**PF3D7_1324200 – Micro-fibrillar-associated protein, putative, Plasmodium falciparum**

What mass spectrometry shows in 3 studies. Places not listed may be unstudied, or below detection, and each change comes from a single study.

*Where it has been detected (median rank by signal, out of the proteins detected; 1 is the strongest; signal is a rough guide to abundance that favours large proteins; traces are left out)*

• gametocytes — rank 1600 of 4300 (1 study)
• cultured cells — rank 2100 of 3800 (2 studies, 2000 to 2200)
• asexual blood stage (Plasmodium falciparum with Homo sapiens) — rank 3100 of 5900 (1 study)